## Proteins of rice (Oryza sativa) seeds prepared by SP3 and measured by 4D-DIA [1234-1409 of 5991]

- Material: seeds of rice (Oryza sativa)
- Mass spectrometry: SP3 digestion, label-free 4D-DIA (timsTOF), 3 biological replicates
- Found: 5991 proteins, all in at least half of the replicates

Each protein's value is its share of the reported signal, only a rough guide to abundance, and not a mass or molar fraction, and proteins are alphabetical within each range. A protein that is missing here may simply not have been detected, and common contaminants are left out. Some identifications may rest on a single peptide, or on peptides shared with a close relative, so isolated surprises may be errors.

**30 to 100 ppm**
ACA10 (Calcium-transporting ATPase 10, plasma membrane-type) [Q2QMX9]; AGO1A (Protein argonaute 1A) [Q6EU14]; API5 (Apoptosis inhibitor 5-like protein API5) [Q6Z6S1]; ARD2 (Acireductone dioxygenase 2) [Q10RE5]; B1377B10.10 (Os03g0719900 protein) [Q0DP26]; B7F4W3 (cDNA clone:001-134-C01, full insert sequence); COPZ2 (Coatomer subunit zeta-2) [Q6Z844]; CSLD2 (Cellulose synthase-like protein D2) [Q9LHZ7]; DAPB1 (Probable 4-hydroxy-tetrahydrodipicolinate reductase 1, chloroplastic) [Q67W29]; ERDJ2 (DnaJ protein ERDJ2) [Q7XVN7]; GLB (Nitrogen regulatory protein P-II homolog) [Q6AUR2]; GLN1-1 (Glutamine synthetase cytosolic isozyme 1-1) [P14656]; GLO4 (Peroxisomal (S)-2-hydroxy-acid oxidase GLO4) [Q8H3I4]; GRXC8 (Glutaredoxin-C8) [Q0DAE4]; GRXS11 (Monothiol glutaredoxin-S11) [Q0IWL9]; ILL9 (IAA-amino acid hydrolase ILR1-like 9) [Q8H3C7]; LEA12 (LEA protein 12) [Q68HV3]; LOC_Os03g51250 (Adenylyl cyclase-associated protein) [Q10DR8]; LOC_Os11g06390 (Actin) [Q53PP1]; LOC_Os12g42550 (Methyl-CpG binding domain containing protein, expressed) [H2KX66]; LSM5 (U6 snRNA-associated Sm-like protein LSm5) [B9F364]; LTP2-B (Non-specific lipid-transfer protein 2B) [Q2QYL2]; OJ1119_C05.21-1 (Aminoimidazolecarboximide ribonucleotide transformylase) [A0A0P0XDU4]; OJ1135_F06.5 (DNA/RNA-binding protein Alba-like domain-containing protein) [Q6ZHU5].
OJ1217_C01.10 (Proteasome activator subunit 4-like) [Q5Z876]; OJ1288_D09.22 (Ras-GTPase-activating protein binding protein 1) [A0A0P0VJB5]; OJ1612_A04.113 (60S ribosomal protein L38) [Q0IT01]; Os01g0160100 (pyruvate decarboxylase) [A0A0P0UYV9]; Os01g0178000 (Os01g0178000 protein) [A0A0N7KCF8]; Os01g0195500 (Translation machinery-associated protein 22) [A0A0P0UZP1]; Os01g0276800 (Glucosidase 2 subunit beta) [Q5NBP9]; Os01g0528800 (Cinnamyl alcohol dehydrogenase) [A2ZTY4]; Os01g0710000 (Os01g0710000 protein) [A0A0P0V7E7]; Os01g0742300 (D-threonine dehydrogenase) [A0A0P0V821]; Os01g0759900 (Os01g0759900 protein) [A0A8J8XFB2]; Os01g0862300 (Os01g0862300 protein) [Q0JHI3]; Os01g0866700 (Os01g0866700 protein) [A0A0P0VAW1]; Os01g0889000 (Signal recognition particle subunit SRP72) [A0A0P0VBH6]; Os01g0913100 (Os01g0913100 protein) [A0A8J8XIC1]; Os01g0969100 (UDP-D-apiose/UDP-D-xylose synthase) [Q8S9Z2]; Os02g0119200 (4-coumarate--CoA ligase) [Q6YUT4]; Os02g0123450 (Os02g0123450 protein) [A0A0P0VEC2]; Os02g0185400 (Os02g0185400 protein) [A0A0P0VFQ1]; Os02g0230100 (Os02g0230100 protein) [B9F4F0]; Os02g0508000 (Os02g0508000 protein) [Q6K2G7]; Os02g0510100 (Os02g0510100 protein) [A0A8J8YDN3]; Os02g0557600 (Ligatin (Hepatocellular carcinoma-associated antigen 56)) [Q0E0D4]; Os02g0712000 (Os02g0712000 protein) [A0A0P0VNU6].
Os02g0715400 (Os02g0715400 protein) [A3AAP8]; Os02g0717300 (Os02g0717300 protein) [A0A0P0VNQ6]; Os02g0805600 (Os02g0805600 protein) [Q6K840]; Os03g0189600 (Os03g0189600 protein) [B9F5L4]; Os03g0216600 (Probable glucan 1,3-alpha-glucosidase) [B9F676]; Os03g0218500 (Os03g0218500 protein) [A3AFJ3]; Os03g0223700 (Os03g0223700 protein) [A0A8J8Y3K8]; Os03g0305100 (4-coumarate--CoA ligase) [Q0DSJ4]; Os03g0313000 (Os03g0313000 protein) [Q0DSE8]; Os03g0350100 (Os03g0350100 protein) [Q10LH5]; Os03g0405500 (Probable nucleoredoxin 1-1) [Q7Y0E8]; Os03g0818100 (Multiple inositol polyphosphate phosphatase) [A3AP28]; Os03g0858400 (Os03g0858400 protein) [A3APY2]; Os04g0119400 (Pyruvate dehydrogenase E1 component subunit alpha-3, chloroplastic) [Q7XTJ3]; Os04g0338000 (Probable aldo-keto reductase 2) [Q7XT99]; Os04g0405100 (Os04g0405100 protein) [A0A0P0W9R6]; Os04g0430600 (Os04g0430600 protein) [A0A0P0WAK0]; Os04g0469500 (Os04g0469500 protein) [A0A0P0WBF4]; Os04g0650000 (Oryzain alpha chain) [P25776]; Os04g0674400 (Anamorsin homolog 1) [Q7XQ97]; Os05g0105100 (GTP-binding protein) [Q0DLF1]; Os05g0117600 (E3 UFM1-protein ligase 1 homolog) [B9FM64]; Os05g0349500 (Os05g0349500 protein) [A0A0P0WL25]; Os05g0388600 (Os05g0388600 protein) [B9FI22].
Os05g0400400 (Complex III subunit 9) [A0A0P0WM24]; Os05g0432700 (Os05g0432700 protein) [Q6I5Z1]; Os05g0503300 (assimilatory sulfite reductase (ferredoxin)) [Q0DGY1]; Os05g0513900 (prolyl aminopeptidase) [A0A0P0WPE8]; Os05g0517500 (folate gamma-glutamyl hydrolase) [A0A0P0WPV1]; Os05g0543700 (DnaJ) [A0A0N7KL65]; Os05g0566500 (Eukaryotic translation initiation factor 3 subunit D) [A0A5S6RBX8]; Os05g0582800 (Carboxypeptidase) [A0A0P0WRJ7]; Os05g0593100 (V-type proton ATPase subunit C) [B9FLX1]; Os06g0104300 (Bplo) [A3B7J9]; Os06g0175900 (Os06g0175900 protein) [A0A0P0WTG5]; Os06g0186900 (RuvB-like helicase) [A3B939]; Os06g0231300 (Os06g0231300 protein) [A3B9X9]; Os06g0324400 (Os06g0324400 protein) [A3BB86]; Os06g0652400 (Probable GDP-L-fucose synthase 1) [Q67WR2]; Os07g0162900 (Os07g0162900 protein) [Q0D8F8]; Os07g0176400 (Extensin-like protein) [A0A0P0X320]; Os07g0191700 (Os07g0191700 protein) [A0A0N7KN25]; Os07g0694000 (Phosphoinositide phospholipase C) [A3BNQ7]; Os07g0695800 (oxoglutarate dehydrogenase (succinyl-transferring)) [Q0D3B2]; Os08g0102100 (Nicalin) [B9FYM6]; Os08g0205400 (Copper chaperone) [A3BQM1]; Os08g0248900 (ADP-ribosylation factor-like protein 1) [Q6YW27]; Os08g0366100 (Ethylene-responsive transcriptional coactivator) [A3BSH1].
Os08g0374100 (Os08g0374100 protein) [B9G0M2]; Os08g0464000 (Os08g0464000 protein) [Q6YUA7]; Os08g0558600 (Os08g0558600 protein) [A0A0P0XJD1]; Os09g0249000 (Os09g0249000 protein) [Q0J381]; Os09g0491740 (Os09g0491740 protein) [B7EM10]; Os09g0521500 (HASNA-I) [Q0J094]; Os09g0533200 (Os09g0533200 protein) [Q0J034]; Os09g0539100 (3-dehydroquinate synthase) [A3C117]; Os09g0541900 (26S proteasome non-ATPase regulatory subunit 3) [Q0IZY4]; Os09g0542200 (Os09g0542200 protein) [A0A0P0XPV6]; Os10g0498500 (Os10g0498500 protein) [A0A0P0XWE4]; Os10g0503700 (DEAD-box ATP-dependent RNA helicase 12) [Q109G2]; Os10g0516300 (Electron transfer flavoprotein-ubiquinone oxidoreductase, mitochondrial) [Q337B8]; Os10g0574800 (Os10g0574800 protein) [A0A5S6R6T0]; Os12g0169700 (Os12g0169700 protein) [A3CFC4]; Os12g0407500 (Os12g0407500 protein) [Q0INR2]; Os12g0429200 (Beta-galactosidase 15) [Q0INM3]; Os12g0438900 (Signal peptidase complex subunit 1) [A0A979HLP2]; Os12g0605400 (Os12g0605400 protein) [A0A8J8Y7S5]; OSJNBa0006M15.17 (OSJNBa0006M15.17 protein) [Q7XRF0]; OSJNBa0027J18.5 (Macronuclear development protein) [A0A0P0W3C0]; OSJNBa0030J19.9 (Os03g0408300 protein) [Q0DR87]; OSJNBa0043A12.36 (UBX domain-containing protein) [A0A0P0WGF5]; OSJNBb0027B08.7 (phosphoribosylformylglycinamidine cyclo-ligase) [Q0DM29].
OSJNBb0041B22.112-1 (CHP-rich zinc finger protein-like) [Q0D5L6]; OsJ_00311 (Uncharacterized protein) [A2ZP31]; OsJ_01142 (AB hydrolase-1 domain-containing protein) [A2ZRD9]; OsJ_01438 (Carbohydrate-binding-like fold) [A2ZS73]; OsJ_05505 (Ubiquitin thioesterase OTU) [A3A3H0]; OsJ_08292 (Endoplasmic reticulum transmembrane protein) [A3AB42]; OsJ_08674 (Trehalose 6-phosphate phosphatase) [A3AC56]; OsJ_09905 (Purple acid phosphatase) [A3AFG2]; OsJ_10181 (Glutamine amidotransferase domain-containing protein) [B9F6U6]; OsJ_10467 (6-phosphofructo-2-kinase domain-containing protein) [B9F7T3]; OsJ_10550 (UspA domain-containing protein) [A3AH58]; OsJ_10916 (Branched-chain-amino-acid aminotransferase-like protein 1) [B9F8I8]; OsJ_11750 (CCT-beta) [A0A8J8YE53]; OsJ_12757 (SANT domain-containing protein) [A0A8J8YB09]; OsJ_15669 (Ubiquitin carboxyl-terminal hydrolase) [A0A8J8Y8W0]; OsJ_16397 (OSJNBa0033G05.21 protein) [Q7FB35]; OsJ_16410 (glycerol kinase) [A0A8J8YSM3]; OsJ_17775 (Single-stranded DNA binding protein Ssb-like OB fold domain-containing protein) [B9FJL5]; OsJ_18487 (Manganese-transporting ATPase PDR2) [B9FID1]; OsJ_19812 (Single-stranded DNA binding protein Ssb-like OB fold domain-containing protein) [A0A8J8YEH3]; OsJ_20074 (Uncharacterized protein) [A3B894]; OsJ_20460 (25.3 kDa vesicle transport protein) [B9FRZ8]; OsJ_23193 (ubiquitinyl hydrolase 1) [B9FVM6]; OsJ_24806 (Insulin degrading enzyme) [B9FY05].
OsJ_24988 (Saccharopine dehydrogenase NADP binding domain-containing protein) [A3BLU3]; OsJ_29732 (Histidine kinase/HSP90-like ATPase domain-containing protein) [B9G449]; OsJ_32425 (Transcription regulator) [B9G6Y1]; OsJ_32493 (PH domain-containing protein) [B9G718]; OsJ_32540 (Pyruvate kinase) [B9G748]; OsJ_32723 (Non-specific lipid-transfer protein) [A0A8J8Y3T2]; OsJ_34211 (Purple acid phosphatase) [A3CC78]; OsJ_34931 (E1 ubiquitin-activating enzyme) [B9GBE8]; P0006C01.21 (Beta-adaptin-like protein) [Q5ZEA1]; P0410E01.39-1 (Os01g0614700 protein) [Q5ZDX7]; P0429G06.10 (Glycine cleavage system P protein) [Q69X42]; P0450E05.3-1 (Os09g0512900 protein) [A2ZVM6]; P0466H10.37-1 (Pyrroline-5-carboxylate reductase) [A0A8U0WPU1]; P0519E12.121 (Os07g0632700 protein) [A0A0P0X911]; P0575F10.14 (NADPH-dependent mannose 6-phosphate reductase) [A0A0N7KEL3]; P0706E03.4-1 (Eukaryotic translation initiation factor 5) [A3BXH9]; PIP1-1 (Aquaporin PIP1-1) [Q6EU94]; PMM (Phosphomannomutase) [Q7XPW5]; PP2A4 (Serine/threonine-protein phosphatase PP2A-4 catalytic subunit) [A3C4N5]; PRXIIF (Peroxiredoxin-2F, mitochondrial) [Q9SDD6]; RCS1 (Cysteine synthase) [Q9XEA6]; RPE (Ribulose-phosphate 3-epimerase, chloroplastic) [Q9ZTP5]; SALT (Salt stress-induced protein) [Q0JMY8]; SDH7 (Succinate dehydrogenase subunit 7, mitochondrial) [Q6H611].
SLY1 (SEC1 family transport protein SLY1) [Q851W1]; SPS4 (Probable sucrose-phosphate synthase 4) [Q6ZHZ1]; STT3B (Dolichyl-diphosphooligosaccharide--protein glycosyltransferase subunit STT3B) [Q7XQ88]; TBP1 (26S proteasome regulatory subunit 6A homolog) [P46465]; TIP2-2 (Probable aquaporin TIP2-2) [Q5Z6F0]; TIP3-2 (Probable aquaporin TIP3-2) [Q7XKI5]; TUBB1 (Tubulin beta-1 chain) [Q43594]; VIPP1 (Membrane-associated protein VIPP1, chloroplastic) [Q8S0J7].